## Chd9, Chromodomain-helicase-DNA-binding protein 9 in Mus musculus

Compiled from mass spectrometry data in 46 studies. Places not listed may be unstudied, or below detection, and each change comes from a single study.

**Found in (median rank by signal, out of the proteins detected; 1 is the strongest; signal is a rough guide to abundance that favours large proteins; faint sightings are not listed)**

* tendon: no. 240 of 2300 (1 study)
* cortical GFP-negative cells: no. 620 of 4700 (1 study)
* gonadal adipose tissue: no. 840 of 6400 (1 study)
* naive CD4+ T cells: no. 2300 of 3800 (1 study)
* embryonic stem cells: no. 3000 of 5000 (5 studies, 1400 to 5100)
* full-grown oocytes: no. 2800 of 4200 (1 study)
* colon epithelium (Mus musculus with Citrobacter rodentium): no. 3900 of 6300 (1 study)
* blood progenitor cells: no. 4400 of 8300 (1 study)
* retina: no. 4200 of 7300 (3 studies, 2600 to 4800)
* bone marrow inflammatory monocytes: no. 4200 of 6700 (1 study)
* MIN6 cells: no. 4800 of 8300 (1 study)
* bone marrow: no. 4700 of 7600 (2 studies, 4000 to 5400)
* CD4+ T cells: no. 4500 of 7100 (1 study)
* microglia: no. 4600 of 7400 (1 study)
* pluripotent stem cells: no. 4500 of 7000 (1 study)
* embryo head: no. 4700 of 7400 (1 study)
* B cells: no. 4800 of 7500 (1 study)
* anterior presomitic mesoderm: no. 5100 of 7800 (1 study)
* somites: no. 5100 of 7800 (1 study)
* cortical neurons: no. 4800 of 6900 (3 studies, 3200 to 5900)
* glomeruli: no. 5900 of 9700 (1 study)
* primary neurons: no. 6200 of 9200 (1 study)

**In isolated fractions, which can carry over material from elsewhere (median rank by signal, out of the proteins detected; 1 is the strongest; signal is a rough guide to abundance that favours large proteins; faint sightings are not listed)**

* forebrain excitatory neurons, nucleus: no. 340 of 2100 (1 study)
* skeletal muscle, insoluble fraction: no. 380 of 1800 (1 study)
* embryonic stem cells, mitotic chromosomes: no. 540 of 3100 (1 study)
* embryonic stem cells, chromatin: no. 850 of 4200 (3 studies, 730 to 1700)

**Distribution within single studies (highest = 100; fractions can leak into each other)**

* gonadal adipose tissue 100, spleen 13, bone marrow 11
* fractions of neural stem cells: nucleus 100, whole 31, cytosol 14

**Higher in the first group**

* Myc knockout vs control, in splenic follicular B cells from mice, sorted and activated in culture with anti-IgM and IL-4 for 24 h: 3.4-fold (n=3)
* wild-type C. rodentium-attached cells (6 dpi) vs uninfected, in EpCAM+ colonic epithelial cells sorted from distal colon of C57BL/6 mice: 1.3-fold (n=3)
* CRM12 C. rodentium-attached cells (6 dpi) vs uninfected, in EpCAM+ colonic epithelial cells sorted from distal colon of C57BL/6 mice: 1.4-fold (n=3)
* wild-type Citrobacter rodentium infection vs uninfected, in intestinal epithelial cells isolated from the colon of mice: 1.3-fold (n=2)
* HCC recurrence vs no recurrence, in distant normal liver tissue of mice with hepatocellular carcinoma: 1.7-fold (n=7)
* IgE and IL-33 vs untreated, in cultured primary mouse mast cells: 1.8-fold (n=4)
* IL-4 and IL-33 vs untreated, in cultured primary mouse mast cells: 1.6-fold (n=4)
* Ndufs4 knockout vs non-targeting control, in allograft tumors of mouse melanoma cells grown in C57BL/6 mice: 1.6-fold (n=4)
* postnatal day 10 vs day 5, in oocytes isolated from mouse ovaries: 1.6-fold (n=6)
* pathogenic Th2 (TSLP + anti-GITR) vs classical Th2 polarisation, in HDAC1 knockout cells, in in vitro polarised CD4+ T cells from spleen and lymph nodes of mice: 1.4-fold (n=4)

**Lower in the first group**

* 4F mini-oocytes (day 21) vs in vivo fully grown oocytes, in oocyte-like cells (mini-oocytes) induced in culture from mouse embryonic stem cells vs fully grown oocytes collected from ovaries of mice: 7.6-fold (n=3)
* 8F mini-oocytes (day 21) vs in vivo fully grown oocytes, in oocyte-like cells (mini-oocytes) induced in culture from mouse embryonic stem cells vs fully grown oocytes collected from ovaries of mice: 5.5-fold (n=3)
* CpG vs mock, in MutuDC dendritic cell line from mouse: 1.7-fold (n=3)
* postnatal day 15 vs day 10, in oocytes isolated from mouse ovaries: 4.3-fold (n=6)

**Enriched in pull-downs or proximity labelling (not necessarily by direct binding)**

* flow-sorted mitotic chromosomes vs mitotic lysate pellet, in mitotic lysate pellet of metaphase-arrested mouse E14Tg2a embryonic stem cells: 4.9-fold (n=3)
* biotin-labelled p300 proximity pull-down vs no-biotin control, in streptavidin pull-downs from mouse embryonic stem cells expressing a p300 proximity-labelling fusion: quantified only in Plus biotin (n=6)

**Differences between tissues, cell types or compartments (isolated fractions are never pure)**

* nucleus vs whole cell input, in mouse neural stem cells: 3.3-fold higher (n=4)
* nucleus vs cytosol, in mouse neural stem cells: 6.9-fold higher (n=4)

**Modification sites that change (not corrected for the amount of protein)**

* S1467 and/or S1471 phosphorylation (Q8BYH8): EPO vs untreated, wild-type JAK2, in mouse Ba/F3 pro-B cells expressing JAK2: 1.8-fold lower (n=4)
* S1467 and/or S1471 phosphorylation (Q8BYH8): ruxolitinib and EPO vs EPO alone, wild-type JAK2, in mouse Ba/F3 pro-B cells expressing JAK2: 1.9-fold higher (n=4)
* S1467 and/or S1471 phosphorylation (Q8BYH8): 72 h of epiblast-like cell induction vs untreated, in mouse embryonic stem cells (E14TG2a) differentiated towards epiblast-like cells: 3-fold higher (n=4)
* S1752 and/or S1753 phosphorylation (Q8BYH8): 72 h of epiblast-like cell induction vs untreated, in mouse embryonic stem cells (E14TG2a) differentiated towards epiblast-like cells: 4.4-fold higher (n=4)
* S2078 phosphorylation (Q8BYH8): HBSS starvation (1 h) vs fed DMEM, in ULK1-re-expressing cells, in ULK1/ULK2 double knockout mouse embryonic fibroblasts: 1.5-fold lower (n=5)
* S230 phosphorylation (Q8BYH8): HBSS starvation (1 h) vs fed DMEM, in ULK1-re-expressing cells, in ULK1/ULK2 double knockout mouse embryonic fibroblasts: 1.6-fold lower (n=5)
* S549 phosphorylation (Q8BYH8): dexamethasone vs untreated, both unstimulated, in mouse 3T3-L1 adipocytes differentiated in culture: 1.7-fold higher (n=4)